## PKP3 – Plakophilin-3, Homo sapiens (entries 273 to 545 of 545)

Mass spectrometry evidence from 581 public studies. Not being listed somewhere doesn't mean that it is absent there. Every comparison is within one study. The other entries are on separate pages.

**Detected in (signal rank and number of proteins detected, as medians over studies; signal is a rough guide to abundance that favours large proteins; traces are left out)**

- 2-cell embryo	no. 3000 of 6100 (1 study)
- A549-ACE2 cells (Homo sapiens with Severe acute respiratory syndrome-related coronavirus)	no. 2900 of 5700 (1 study)
- MDA-MB-231 cells	no. 3100 of 6000 (16 studies, middle half 1900 to 3500)
- BT-549 cells	no. 3000 of 5900 (2 studies, 2800 to 3300)
- SK-MEL-147 cells	no. 3500 of 8000 (1 study)
- Huh7 cells	no. 3500 of 7800 (6 studies, 1600 to 6800)
- HCT-15 cells	no. 3000 of 5900 (2 studies, 2800 to 3200)
- OV231 cells	no. 3400 of 7200 (1 study)
- PNT1A cells	no. 3000 of 5300 (1 study)
- pancreatic cancer cell lines	no. 2400 of 3500 (1 study)
- NALM-6 cells	no. 3800 of 8100 (1 study)
- SK-MEL-28 cells	no. 4300 of 11000 (1 study)
- MDA-MB-231-LM2 cells	no. 3200 of 5600 (1 study)
- embryoid bodies	no. 4200 of 9500 (1 study)
- OV81.2 cells	no. 3600 of 7200 (1 study)
- A375 cells	no. 3700 of 7400 (4 studies, 3100 to 5200)
- NCI-H2030 cells	no. 3900 of 7900 (1 study)
- kidney tubules	no. 3100 of 5000 (1 study)
- PANC-1 cells	no. 4000 of 7800 (3 studies, 3900 to 4600)
- bladder cancer cell lines	no. 3200 of 4900 (1 study)
- EA.hy926 cells	no. 4300 of 7900 (2 studies, 4000 to 4700)
- K029A cells	no. 4000 of 6300 (1 study)
- BLM cells	no. 4400 of 7700 (1 study)
- mesenchymal stem cells	no. 4000 of 6300 (1 study)
- U2OS cells	no. 4900 of 9300 (2 studies, 4800 to 5100)
- adrenal gland	no. 4100 of 6300 (1 study)
- Jurkat cells	no. 4200 of 6200 (1 study)
- induced hepatocytes	no. 4100 of 5900 (1 study)
- embryonic stem cells	no. 4500 of 7100 (2 studies, 3200 to 5800)
- pericytes	no. 4400 of 6500 (1 study)
- pericytes (Homo sapiens with Human immunodeficiency virus 1 with Severe acute respiratory syndrome coronavirus 2)	no. 4400 of 6500 (1 study)
- pericytes (Homo sapiens with Severe acute respiratory syndrome coronavirus 2)	no. 4400 of 6500 (1 study)
- DAOY cells	no. 4700 of 7000 (1 study)
- induced pluripotent stem cells	no. 5100 of 7800 (4 studies, 4800 to 5300)
- lentoid bodies	no. 5500 of 8700 (1 study)
- HT-1080 cells	no. 5500 of 8500 (2 studies, 5200 to 5700)
- LM2 cells	no. 5100 of 7400 (1 study)
- T-REx-293 cells	no. 5900 of 8900 (1 study)

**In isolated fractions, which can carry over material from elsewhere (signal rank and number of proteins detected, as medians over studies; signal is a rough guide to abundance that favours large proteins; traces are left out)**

- keratinocytes, integrin adhesion complexes	no. 86 of 1500 (1 study)
- Caco-2 cells, membranes	no. 120 of 2600 (1 study)
- SK-BR-3 cells, membranes	no. 120 of 2500 (1 study)
- K562 cells, lysosomal insoluble fraction	no. 180 of 3600 (1 study)
- NCI-H358 tumoroids, extracellular matrix extract	no. 150 of 2500 (1 study)
- skin, soluble ECM extract	no. 84 of 700 (1 study)
- NCI-H358 cells in decellularized lung scaffold, extracellular matrix extract (Homo sapiens with Rattus norvegicus)	no. 180 of 3000 (1 study)
- DOK cells, migrasomes	no. 210 of 2300 (1 study)
- COLO 205 cells, extracellular vesicles	no. 210 of 2100 (1 study)
- PNT2 cells, membranes	no. 270 of 3000 (1 study)
- SW480 cells, extracellular vesicles	no. 210 of 1600 (2 studies, 180 to 240)
- K562 cells, lysosomes	no. 370 of 3700 (1 study)
- A549 cells, early endosomes (Homo sapiens with Influenza A virus)	no. 530 of 7400 (1 study)
- K562 cells, NP-40-soluble fraction	no. 540 of 5400 (1 study)
- PC-3 cells, extracellular vesicles	no. 250 of 1000 (1 study)
- HT-29 cells, extracellular vesicles	no. 430 of 2300 (1 study)
- K562 cells, mitochondria	no. 500 of 3100 (1 study)
- MCF-12F cells, mitochondria	no. 460 of 2100 (1 study)
- N/TERT keratinocytes, cell surface	no. 540 of 2800 (1 study)
- AGS cells, extracellular vesicles	no. 390 of 1400 (1 study)
- MCF10A cells, extracellular vesicles	no. 480 of 2100 (1 study)
- HCT116 cells, nucleus	no. 550 of 2700 (3 studies, 310 to 750)
- AGS cells, extracellular vesicles (Homo sapiens with Helicobacter pylori)	no. 440 of 1600 (1 study)
- Caco-2 cells, extracellular vesicles	no. 480 of 1700 (1 study)
- HCT116 cells, membranes	no. 660 of 3100 (2 studies, 620 to 700)
- A549 cells, late endosomes (Homo sapiens with Influenza A virus)	no. 1000 of 7200 (1 study)
- pancreatic cancer cell lines, nucleus	no. 650 of 2800 (1 study)
- amniotic fluid, extracellular vesicles	no. 850 of 3400 (1 study)
- HNSCC cell lines, culture medium	no. 840 of 3000 (1 study)
- HCT116 cells, mitochondria	no. 800 of 2700 (1 study)
- plasma cells, cell surface	no. 960 of 3500 (1 study)
- bronchial epithelial cells, mucus	no. 1100 of 4000 (1 study)
- naive pluripotent stem cells, chromatin	no. 1300 of 5600 (1 study)
- LNCaP cells, extracellular vesicles	no. 1100 of 3800 (1 study)

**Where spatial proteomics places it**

- nucleus	CFBE41o- cells
- 60S ribosome	U2OS cells
- mitochondrion (UniProt gives nucleus and cell junction)	NCI-H727 cells

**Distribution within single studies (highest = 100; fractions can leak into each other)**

- upper aerodigestive tract cancer cell lines 100, esophagus cancer cell lines 77, prostate cancer cell lines 57, large intestine cancer cell lines 41, down to soft tissue cancer cell lines 6
- SK-BR-3 cells 100, HCC70 cells 77, HCC1937 cells 66, HCC1954 cells 66, down to BT-549 cells 29
- BT-20 cells 100, HCC38 cells 92, HCC1143 cells 82, HCC1419 cells 70, down to CAL-51 cells 34
- HT-29 cells 100, induced pluripotent stem cells 12, RKO cells 8
- embryoid bodies 100, embryonic stem cells 37, foreskin fibroblasts 25
- SU.86.86 cells 100, KYSE-270 cells 97, TT cells 15, COR-L24 cells 9
- CAL-33 cells 100, HEK293T cells 9, Jurkat cells 8, SK-N-AS cells 7
- HCT116 cells 100, U2OS cells 6, HEK293T cells 6, RPE1 cells 4
- HuH-6 cells 100, HepG2 cells 35, PH5CH hepatocytes 8, Huh7 cells 7, down to HLF cells 1
- A431 cells 100, MCF7 cells 81, K562 cells 48, NCI-H1975 cells 47, down to BLM cells 13
- Panc 10.05 cells 100, AsPC-1 cells 93, HPAC cells 93, SW1990 cells 84, down to PANC-1 cells 15
- MCF7 cells 100, LNCaP cells 71, K562 cells 54, A549 cells 31, down to U2OS cells 1
- Huh-6 cells 100, HepG2 cells 35, PH5CM-LTb1 cells 12, PH5CH-LTm cells 9, down to HLF cells 1
- NCI-H1975 cells culture medium 100, NCI-H1437 cells culture medium 68, NCI-H23 cells culture medium 17
- NIH:OVCAR-3 cells 100, CaOV3 cells 68, JHOC-5 cells 49, SK-OV-3 cells 38, down to IGROV1 cells 17
- MCF-12F cells mitochondria 100, T47D cells mitochondria 31, MDA-MB-231 cells mitochondria 1
- MCF10A cells 100, BT-549 cells 1, MDA-MB-231 cells 1
- fractions of MDA-MB-231 cells: small extracellular vesicles 100, large extracellular vesicles 82, motile vesicles 51, blebbisomes 44

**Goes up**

- triple-negative breast tumor vs matched adjacent non-tumor tissue — surgically resected breast tissue from patients with triple-negative breast cancer — 2.1x (n=9)
- primary colorectal cancer tumour vs normal colon tissue — formalin-fixed paraffin-embedded tissue from colorectal cancer patients — 1.7x (n=16)
- colorectal cancer tumor vs adjacent normal tissue — colon tissue from colorectal cancer patients — 1.7x (n=45)
- differentiated cells vs stem cells — differentiated epithelial cells of human colon organoids grown in vitro vs stem cells of human colon organoids grown in vitro — 1.7x (n=3)
- embryoid body differentiation vs undifferentiated stem cells — embryoid bodies differentiated from human HS980 embryonic stem cells vs human HS980 embryonic stem cells — 2.7x (n=3)
- DAP5 shRNA knockdown vs non-targeting shRNA — human H9 embryonic stem cells grown on Matrigel after passage on mouse feeder fibroblasts — 6x (n=4)
- neoplastic parenchyma vs histologically healthy acinar parenchyma — microdissected parenchymal regions of pancreas from pancreatic ductal adenocarcinoma patients — 3x (n=9)
- STIL vs FOXJ1-negative epithelium — laser-microdissected epithelial cells from human fallopian tube lesions and high-grade serous carcinoma — 1.8x (n=8)
- BRG1 knockout after 8 months vs early time point — human HCT116 colorectal cancer cells — 1.7x (n=2)
- SDHA knockout vs control — human HEK293 cells — 1.5x (n=3)
- induced hepatocytes vs iPSCs, both control — induced hepatocytes differentiated from human iPSCs in culture vs human induced pluripotent stem cells — 2.4x (n=5)
- iPSC 201B7 vs parental dermal fibroblasts — human induced pluripotent stem cells 201B7 vs human dermal fibroblasts HDF1388 in culture — quantified only in iPSC (n=3)
- day 17 of differentiation vs day 0 — human induced pluripotent stem cells differentiated into keratinocytes in culture — 16x (n=5)
- passage 0 vs day 17 of differentiation — human induced pluripotent stem cells differentiated into keratinocytes in culture — 1.7x (n=5)
- day 7 of differentiation vs day 0 iPSCs — human Ff-I01 iPSCs differentiated into hepatocyte-like cells in 2D culture — 2.3x (n=3)
- day 11 of differentiation vs day 0 iPSCs — human Ff-I01 iPSCs differentiated into hepatocyte-like cells in 2D culture — 2.1x (n=3)
- day 13 of differentiation vs day 0 iPSCs — human Ff-I01 iPSCs differentiated into hepatocyte-like cells in 2D culture — 7.2x (n=3)
- day 17 of differentiation vs day 0 iPSCs — human Ff-I01 iPSCs differentiated into hepatocyte-like cells in 2D culture — 13x (n=2)
- day 21 of differentiation vs day 0 iPSCs — human Ff-I01 iPSCs differentiated into hepatocyte-like cells in 2D culture — 4.9x (n=3)
- chronic BRAF-inhibitor resistant vs parental, both DMSO-treated — human K029A melanoma cells — 5.7x (n=3)
- squamous cell carcinoma vs adenocarcinoma — primary non-small cell lung tumours from patients — 1.8x (n=24)
- pancreatoblastoma vs normal — formalin-fixed paraffin-embedded pancreas tissue from people — 2.2x (n=9)
- pancreatic ductal adenocarcinoma vs normal — formalin-fixed paraffin-embedded pancreas tissue from people — 7.1x (n=9)
- sotorasib (3 days) vs DMSO — human pancreatic ductal adenocarcinoma cells — 1.6x (n=3)
- sotorasib (5 days) vs DMSO — human pancreatic ductal adenocarcinoma cells — 1.6x (n=3)
- day 59 duct-like organoids vs day 13 pancreatic progenitors — pancreatic cells differentiated in vitro from human embryonic stem cell line HUES8 — 2.3x (n=3)
- long-term zinc treatment vs untreated — human PC-3 prostate cancer cells — 4.1x (n=3)
- vemurafenib-resistant vs vemurafenib-sensitive parental cells — human RKO colon carcinoma cells — 2.7x (n=7)
- TA shRNA knockdown vs wild type (10 days) — human WaGa Merkel cell carcinoma cells — 1.7x (n=3)

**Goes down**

- PeS-9 (4 µM, 48 h) vs DMSO vehicle — human 22Rv1 prostate cancer cells — 2x (n=3)
- CR-1-31-B (10 nM, 36 h) vs DMSO — human A375 melanoma cells — 1.6x (n=4)
- BRAF-inhibitor-resistant A375R vs parental A375, both DMSO-treated — BRAF-inhibitor-resistant human A375R melanoma cells selected with PLX4032 vs human A375 melanoma cells — 1.6x (n=4)
- BT-549 triple-negative breast cancer cells vs non-tumorigenic MCF-10A cells — human BT-549 breast cancer cells vs human MCF-10A breast epithelial cells — 110x (n=9)
- covalent PIN1 inhibitor CL71 vs DMSO — cultured human cells — 1.3x (n=2)
- embryoid bodies vs iPSCs — embryoid bodies differentiated from human hi12 iPSCs vs human hi12 induced pluripotent stem cells — 4.2x (n=3)
- embryoid body differentiation vs undifferentiated stem cells — embryoid bodies differentiated from human H9 embryonic stem cells vs human H9 embryonic stem cells — 1.3x (n=3)
- active eosinophilic esophagitis vs controls without active disease — esophageal biopsies from people — 2x (n=15)
- Barrett's esophagus vs normal esophagus — esophageal biopsies from humans — 5.5x (n=5)
- eosinophilic esophagitis vs healthy control — esophageal epithelial biopsies from adults — 1.7x (n=10)
- gefitinib-resistant HCC827/GR vs parental HCC827 — human HCC827 lung adenocarcinoma cells — 4.9x (n=3)
- TGFB1 (10 ng/mL, 48 h) vs untreated — human HCCLM3 hepatocellular carcinoma cells — 2.2x (n=3)
- COX6B1 knockout vs wild type — human HEK293 cells — quantified only in Wild type (n=3)
- day 60 vs day 5 of maturation, cTnC D65A mutant — human iPSC-derived cardiomyocytes — 5.2x (n=3)
- day 3 of neuronal differentiation vs undifferentiated iPSCs — human KOLF2.1J iPSCs differentiated into neurons in culture — quantified only in day 0 (n=5)
- erdafitinib-resistant vs parental — human JMSU1 bladder cancer cells — 1.5x (n=3)
- PMA vs untreated, in SNORD127-inactivated cells — human K562 cells with SNORD127 gene inactivated — 1.5x (n=3)
- PMA vs untreated, in SNORD98-inactivated cells — human K562 cells with SNORD98 gene inactivated — 1.6x (n=4)
- ATP6V1E1 knockdown vs non-targeting control — lysosomes isolated by Lyso-IP from human K562 CRISPRi cells (total lysosomal extract) — 1.4x (n=3)
- imatinib-resistant ImR vs parental K562, both drug-free — human K562 chronic myeloid leukemia cells and their imatinib-resistant derivative ImR — 1.6x (n=4)
- large cell neuroendocrine carcinoma vs adenocarcinoma — early-stage non-small cell lung cancer tumours — 1.3x (n=10)
- TGF-β1 (10 days) vs untreated — human MCF10A cells — 2.2x (n=2)
- co-culture with neural progenitor cells vs spheroids alone — human MCF-7 breast cancer cells FACS-sorted from 3D spheroids — 1.5x (n=4)
- long-term estrogen-deprived (LTED) vs parental, both serum-starved and unstimulated — human MCF7 breast cancer cells — 1.9x (n=3)
- tamoxifen-resistant (TAMR) vs parental, both serum-starved and unstimulated — human MCF7 breast cancer cells — 1.5x (n=3)
- long-term estrogen-deprived (LTED) cells in their own estrogen-free medium vs parental cells in normal medium — human MCF7 breast cancer cells — 1.6x (n=3)
- tamoxifen-resistant (TAMR) cells with 4-hydroxytamoxifen vs parental cells in normal medium — human MCF7 breast cancer cells — 1.6x (n=3)
- long-term estrogen deprivation vs parental regular medium — human MCF7 breast cancer cells — 1.8x (n=3)
- MDA-MB-231 triple-negative breast cancer cells vs non-tumorigenic MCF-10A cells — human MDA-MB-231 breast cancer cells vs human MCF-10A breast epithelial cells — 160x (n=9)
- WEHI-092 (10 µM, 24 h) vs DMSO — human MDA-MB-231 breast cancer cells — 1.7x (n=5)
- WEHI-092 (24 h) vs DMSO — human MDA-MB-231 breast cancer cells — 1.7x (n=5)
- DNMT3L knockout vs wild type — chromatin-enriched fraction of human H9 naive pluripotent stem cells — 1.6x (n=3)
- IFN-γ (48 h) vs no IFN-γ, both with PTP4A1 siRNA — human NCI-H1944 lung adenocarcinoma cells — 1.4x (n=3)
- RMC-7977 (168 h) vs DMSO — human PANC-1 pancreatic cancer cells — 1.8x (n=3)
- PC3 prostate cancer cells vs benign RWPE-1 cells, both in MEM — human PC3 prostate cancer cells vs human RWPE-1 benign prostate epithelial cells — 1.5x (n=3)
- 500 nM decitabine vs untreated — human SKOV3-IP1 ovarian cancer cells — 1.7x (n=3)
- MZ1-resistant vs parental — human SUM159 breast cancer cells — 1.5x (n=4)
- oxaliplatin vs untreated, both with OGT knockdown — human SW620 colorectal cancer cells — 3.9x (n=3)
- type B3 thymoma vs type A thymoma — human thymus tissue — 3.9x (n=5)

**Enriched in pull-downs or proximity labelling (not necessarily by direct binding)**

- CAR-BirA BioID vs control construct — streptavidin pull-downs from human 16HBE bronchial epithelial cells — 6.5x (n=4)
- CD9-TurboID vs cytosolic TurboID, 30 min biotin — streptavidin pull-downs of biotinylated proteins from CD9-knockout human A549 lung epithelial cells — 3.4x (n=3)
- CD9-TurboID vs cytosolic TurboID, 60 min biotin — streptavidin pull-downs of biotinylated proteins from CD9-knockout human A549 lung epithelial cells — 4x (n=3)
- CD9-TurboID vs cytosolic TurboID, 240 min biotin — streptavidin pull-downs of biotinylated proteins from CD9-knockout human A549 lung epithelial cells — 6.5x (n=3)
- SpCas9-Flag pull-down vs negative control pull-down — anti-FLAG pull-downs from human DU145 cells — 5.9x (n=3)
- FLAG-MAPK1 pull-down vs empty vector pull-down — anti-FLAG pull-downs from human HCT116 colon cancer cells — 2.1x (n=6)
- EPOP L40A pull-down vs GFP alone — anti-FLAG pull-downs from human HEK293 cells stably expressing FLAG-HA-EPOP vs anti-FLAG pull-downs from human HEK293 cells stably expressing FLAG-HA-GFP — 6.8x (n=4)
- GFP-NRBP1 pull-down vs wild-type cells (no GFP), both treated with 0.5 M sorbitol for 30 min — anti-GFP pull-downs from human HEK293 cells — 2.1x (n=5, technical repeats)
- 3xFLAG-SidL-H571A pull-down vs 3xFLAG-GFP pull-down — anti-FLAG pull-downs from human HEK293T cells transfected with 3xFLAG-tagged constructs — quantified only in SidL-H571A bait (n=3)
- HBc-HA pull-down vs empty vector control pull-down — anti-HA pull-downs from human HepG2-NTCP cells transfected with empty vector or HA-tagged hepatitis B virus core protein — 240x (n=3)
- GFP-PRICKLE1 pull-down vs GFP alone — anti-GFP pull-downs from human MDA-MB-231 breast cancer cells stably expressing GFP or GFP-PRICKLE1 — quantified only in GFP-PRICKLE1 (n=2)
- MFN2 pull-down vs IgG control pull-down, in wild-type cells — anti-MFN2 immunoprecipitations from human MShef11 embryonic stem cells vs anti-IgG control immunoprecipitations from human MShef11 embryonic stem cells — quantified only in WT MFN2 IP (n=3)
- YFP-PML pull-down vs wild-type control pull-down, both untreated — anti-GFP nanobody pull-downs from nuclear extracts of human U2OS cells — quantified only in YFP-PML untreated (n=4)
- YFP-PML pull-down vs wild-type control pull-down, both treated with 1 uM arsenic for 2 h — anti-GFP nanobody pull-downs from nuclear extracts of human U2OS cells — quantified only in YFP-PML arsenic (n=4)

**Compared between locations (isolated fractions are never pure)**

- late vs early endosomes, infected without amphotericin B — Homo sapiens A549 cells — 2.1x lower (n=3)
- immune-enriched vs tumor-enriched cellular neighborhood — archival FFPE triple-negative breast cancer tissue, laser-microdissected cellular neighborhoods — 2.4x lower (n=4)
- cancer-associated fibroblasts vs cancer cell lines — Homo sapiens — 17x lower (n=3)
- cultured fibroblasts vs cultured keratinocytes — Homo sapiens — quantified only in keratinocytes (n=5)
- exomeres vs extracellular vesicle pellet, 2D culture — conditioned medium of human DiFi colorectal cancer cells — 6.2x lower (n=3)
- supermeres vs extracellular vesicle pellet, 2D culture — conditioned medium of human DiFi colorectal cancer cells — 13x lower (n=3)
- heavy EVs vs small EVs — conditioned medium of human DiFi colorectal cancer cells grown in a 3D hollow-fiber bioreactor — 23x lower (n=4)
- non-vesicular fraction vs small EVs — conditioned medium of human DiFi colorectal cancer cells grown in a 3D hollow-fiber bioreactor — quantified only in Small EVs (n=4)
- epithelium overlying fibroblastic foci vs IPF alveoli — laser-capture microdissected formalin-fixed lung tissue from humans — 2.7x higher (n=11)
- foreskin fibroblasts vs HS980 embryonic stem cells — Homo sapiens — 1.5x lower (n=3)
- HCT116 vs HCT15 cells, both with BSA vehicle — Homo sapiens — 1.7x higher (n=6)
- HepG2 cells vs PH5CH hepatocytes — Homo sapiens — 4.3x higher (n=3)
- HLE cells vs PH5CH hepatocytes — Homo sapiens — 15x lower (n=3)
- HT-29 cells vs iPSCs — Homo sapiens — 8.6x higher (n=3)
- KURAMOCHI vs NIHOVCAR3 cells — Homo sapiens — quantified only in NIHOVCAR3 (n=6)
- KURAMOCHI vs CAOV3 cells — Homo sapiens — quantified only in CAOV3 (n=6)
- MoVes vs small EVs — extracellular vesicles from human MDA-MB-231 breast cancer cells — 1.9x lower (n=3)
- ductal organoids vs exocrine tissue — Homo sapiens — 2.9x higher (n=2)
- islets vs exocrine tissue, non-pregnant — Homo sapiens — 1.6x lower (n=6)
- PC3 vs 22RV1 cells, both vehicle controls in full medium — Homo sapiens — 6.3x lower (n=2)
- RKO cells vs iPSCs — Homo sapiens — 1.4x lower (n=3)
- small extracellular vesicles vs cell lysate — human SW480 colorectal cancer cells — 69x higher (n=3)
- large extracellular vesicles vs cell lysate — human SW480 colorectal cancer cells — 70x higher (n=3)
- small membrane-bound remnants vs cell lysate — human SW480 colorectal cancer cells — 13x higher (n=3)
- small extracellular vesicles vs cell lysate — human SW620 colorectal cancer cells — 35x higher (n=3)
- large extracellular vesicles vs cell lysate — human SW620 colorectal cancer cells — 21x higher (n=3)
- small membrane-bound remnants vs cell lysate — human SW620 colorectal cancer cells — 8x higher (n=3)

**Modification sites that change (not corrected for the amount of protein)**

- S115 phosphorylation (Q9Y446): 10% serum (10 min) vs untreated — human BT-474 cells — 1.7x lower (n=4)
- S115 phosphorylation (Q9Y446): 10% serum (10 min) vs untreated — human DLD-1 cells — 1.9x lower (n=4)
- S115 phosphorylation (Q9Y446): 10% serum (10 min) vs untreated — human HaCaT cells — 2.3x lower (n=4)
- S123 phosphorylation (Q9Y446): HBSS starvation (1 h) vs fed DMEM — human A549 cells — 1.7x higher (n=6)
- S123 phosphorylation (Q9Y446): LB-100 (4 µM, 12 h) vs untreated — human SW-480 colorectal adenocarcinoma cells — 1.8x higher (n=4)
- S134 phosphorylation (Q9Y446): 10% serum (10 min) vs untreated — human BT-474 cells — 3.1x lower (n=4)
- S134 phosphorylation (Q9Y446): 10% serum (10 min) vs untreated — human HaCaT cells — 5.2x higher (n=4)
- S180 phosphorylation (Q9Y446): hypoxia and glucose deprivation vs normoxia and glucose-replete — human 5637 bladder cancer cells — 1.5x higher (n=3)
- S180 phosphorylation (Q9Y446): 4 days vs 0 min of differentiation — human pluripotent stem cells differentiating into cerebral organoids — 1.7x lower (n=4)
- S180 phosphorylation (Q9Y446): 8 days vs 0 min of differentiation — human pluripotent stem cells differentiating into cerebral organoids — 1.6x lower (n=4)
- S183 phosphorylation (Q9Y446): 14H SGK inhibitor vs DMSO, both with IGF1 — human HEK293 cells — 2.3x lower (n=3)
- S208 phosphorylation (Q9Y446): 10% serum (10 min) vs untreated — human DLD-1 cells — 28x lower (n=4)
- S238 phosphorylation (Q9Y446): hypoxia and glucose deprivation vs normoxia and glucose-replete — human 5637 bladder cancer cells — 1.9x lower (n=3)
- S238 phosphorylation (Q9Y446): FGF7 (8 min) vs untreated — human BT20 breast cancer cells — 4.1x lower (n=2)
- S238 phosphorylation (Q9Y446): MRTX1257 (24 h) vs DMSO — human MIA PaCa-2 pancreatic cancer cells — 1.3x lower (n=4)
- S238 phosphorylation (Q9Y446): 4 days vs 0 min of differentiation — human pluripotent stem cells differentiating into cerebral organoids — 1.6x lower (n=4)
- S260 phosphorylation (Q9Y446): 10% serum (10 min) vs untreated — human HaCaT cells — 3.2x lower (n=4)
- S280 phosphorylation (Q9Y446): 10% serum (10 min) vs untreated — human DLD-1 cells — 1.9x lower (n=4)
- S283 phosphorylation (Q9Y446): cisplatin for 24 h vs untreated, V5-CT45 cells — human OVCAR5 ovarian cancer cells — 3.8x higher (n=4)
- S285 phosphorylation (Q9Y446): 10% serum (10 min) vs untreated — human HaCaT cells — 2.4x higher (n=4)
- S287 phosphorylation (Q9Y446): 10% serum (10 min) vs untreated — human HaCaT cells — 27x lower (n=4)
- S291 phosphorylation (Q9Y446): 10% serum (10 min) vs untreated — human HaCaT cells — 1.7x higher (n=4)
- S302 phosphorylation (Q9Y446): Salmonella infection (30 min) vs uninfected — human HCT116 cells — 1.9x higher (n=3)
- S302 phosphorylation (Q9Y446): 10% serum (10 min) vs untreated — human MIA PaCa-2 cells — 8.8x higher (n=4)
- S305 phosphorylation (Q9Y446): 10% serum (10 min) vs untreated — human HaCaT cells — 1.6x lower (n=4)
- S313 phosphorylation (Q9Y446): 10% serum (10 min) vs untreated — human DLD-1 cells — 3.7x higher (n=4)
- S313 phosphorylation (Q9Y446): MRTX1257 (72 h) vs DMSO — human NCI-H358 lung cancer cells — 1.3x lower (n=4)
- S313 phosphorylation (Q9Y446): Salmonella infection (30 min) vs uninfected — human HCT116 cells — 1.6x higher (n=3)
- S313 phosphorylation (Q9Y446): Salmonella infection (2 h) vs uninfected — human HCT116 cells — 1.6x higher (n=3)
- S313 phosphorylation (Q9Y446): 10% serum (10 min) vs untreated — human MIA PaCa-2 cells — 2.6x lower (n=4)
- S313 phosphorylation (Q9Y446): cisplatin for 24 h vs untreated, V5 control cells — human OVCAR5 ovarian cancer cells — 2.7x higher (n=4)
- S313 phosphorylation (Q9Y446): cisplatin for 24 h vs untreated, V5-CT45 cells — human OVCAR5 ovarian cancer cells — 3.5x higher (n=4)
- S313 phosphorylation (Q9Y446): brigatinib (2.5 µM, 1 h) vs untreated — human OVCAR-8 ovarian cancer cells — 1.7x lower (n=3)
- S313 phosphorylation (Q9Y446): LB-100 (4 µM, 12 h) vs untreated — human SW-480 colorectal adenocarcinoma cells — 1.7x higher (n=4)
- S314 phosphorylation (Q9Y446): 10% serum (10 min) vs untreated — human DLD-1 cells — 2.7x higher (n=4)
- S314 phosphorylation (Q9Y446): 10% serum (10 min) vs untreated — human HaCaT cells — 2.4x higher (n=4)
- S314 phosphorylation (Q9Y446): MRTX1257 (72 h) vs DMSO — human SW837 colorectal cancer cells — 1.5x lower (n=4)
- S323 phosphorylation (Q9Y446): brigatinib (2.5 µM, 24 h) vs untreated — human OVCAR-8 ovarian cancer cells — 2.8x lower (n=3)
- S331 phosphorylation (Q9Y446): long-term estrogen-deprived (LTED) vs parental, both serum-starved and unstimulated — human MCF7 breast cancer cells — 3x lower (n=3)
- S574 phosphorylation (Q9Y446): 10% serum (10 min) vs untreated — human HepG2 cells — 2.9x lower (n=4)
- S574 phosphorylation (Q9Y446): MRTX1257 (72 h) vs DMSO — human SW837 colorectal cancer cells — 1.6x higher (n=4)
- S92 phosphorylation (Q9Y446): 10% serum (10 min) vs untreated — human DLD-1 cells — 6.7x higher (n=4)
- S93 phosphorylation (Q9Y446): 10% serum (10 min) vs untreated — human HaCaT cells — 7.3x lower (n=4)
- S93 and/or S95 phosphorylation (Q9Y446): Salmonella infection (2 h) vs uninfected — human HCT116 cells — 2x higher (n=3)
- S95 phosphorylation (Q9Y446): cisplatin for 24 h vs untreated, V5-CT45 cells — human OVCAR5 ovarian cancer cells — quantified only in CT45 cisplatin 24h (n=4)
- S95 phosphorylation (Q9Y446): 1 day vs 0 min of differentiation — human pluripotent stem cells differentiating into cerebral organoids — 1.7x lower (n=4)
- S95 phosphorylation (Q9Y446): 4 days vs 0 min of differentiation — human pluripotent stem cells differentiating into cerebral organoids — 2.5x lower (n=4)
- S95 phosphorylation (Q9Y446): 8 days vs 0 min of differentiation — human pluripotent stem cells differentiating into cerebral organoids — 2.7x lower (n=4)
- S95 phosphorylation (Q9Y446): LB-100 (4 µM, 12 h) vs untreated — human SW-480 colorectal adenocarcinoma cells — 4x higher (n=4)
- T154 phosphorylation (Q9Y446): 10% serum (10 min) vs untreated — human HaCaT cells — 4.4x lower (n=4)
- T159 phosphorylation (Q9Y446): 10% serum (10 min) vs untreated — human HaCaT cells — 45x higher (n=4)
- T159 phosphorylation (Q9Y446): 10% serum (10 min) vs untreated — human HepG2 cells — 1.8x higher (n=4)
- T159 phosphorylation (Q9Y446): 10% serum (10 min) vs untreated — human MIA PaCa-2 cells — 79x lower (n=4)
- T178 and/or S183 phosphorylation (Q9Y446): doxycycline-induced KRAS G12D vs vehicle — human iPSC-derived alveolar epithelial type 2 cells carrying doxycycline-inducible KRAS G12D — 1.3x higher (n=4)
- T242 phosphorylation (Q9Y446): 10% serum (10 min) vs untreated — human HaCaT cells — 160x lower (n=4)
- T250 phosphorylation (Q9Y446): Salmonella infection (30 min) vs uninfected — human HCT116 cells — 2.2x lower (n=3)
- T250 phosphorylation (Q9Y446): Salmonella infection for 2 h vs 30 min — human HCT116 cells — 1.6x higher (n=3)
- T571 phosphorylation (Q9Y446): Salmonella infection (30 min) vs uninfected — human HCT116 cells — 2.6x lower (n=3)
- T571 phosphorylation (Q9Y446): Salmonella infection (2 h) vs uninfected — human HCT116 cells — 2.4x lower (n=3)
- T571 phosphorylation (Q9Y446): LB-100 (4 µM, 12 h) vs untreated — human SW-480 colorectal adenocarcinoma cells — 2.6x higher (n=4)
- Y176 phosphorylation (Q9Y446): imatinib-resistant ImR vs parental K562, both drug-free — human K562 chronic myeloid leukemia cells and their imatinib-resistant derivative ImR — 1.9x lower (n=4)
- Y176 phosphorylation (Q9Y446): imatinib vs untreated in K562 — human K562 chronic myeloid leukemia cells and their imatinib-resistant derivative ImR — 1.7x lower (n=4)
- Y176 phosphorylation (Q9Y446): PTPRK knockout vs wild type — human MCF10A cells, confluent, 24 h after medium change — 1.9x higher (n=3)
- Y176 phosphorylation (Q9Y446): MRTX1257 (24 h) vs DMSO — human MIA PaCa-2 pancreatic cancer cells — 1.4x higher (n=4)
- Y176 phosphorylation (Q9Y446): regorafenib, selumetinib, vemurafenib and GDC-0994 combination vs vehicle — human SW620 colorectal carcinoma cells — 2.3x lower (n=2)
- Y176 phosphotyrosine (Q9Y446): BTK L528W vs wild-type BTK, both DMSO-treated — human TMD8 lymphoma cells expressing BTK — 1.8x higher (n=2)
- Y176 phosphotyrosine (Q9Y446): ETC-159 (56 h) vs vehicle — orthotopic xenograft tumours of human HPAF-II pancreatic cancer cells in NSG mice — 2.6x higher (n=5)
- Y390 phosphorylation (Q9Y446): imatinib-resistant ImR vs parental K562, both drug-free — human K562 chronic myeloid leukemia cells and their imatinib-resistant derivative ImR — 3.9x lower (n=4)
- Y390 phosphorylation (Q9Y446): imatinib vs untreated in K562 — human K562 chronic myeloid leukemia cells and their imatinib-resistant derivative ImR — 2.9x lower (n=4)
- Y390 phosphorylation (Q9Y446): PTPRK knockout vs wild type — human MCF10A cells, confluent, 24 h after medium change — 2.4x higher (n=3)
- Y390 phosphotyrosine (Q9Y446): ETC-159 (56 h) vs vehicle — orthotopic xenograft tumours of human HPAF-II pancreatic cancer cells in NSG mice — 1.8x lower (n=5)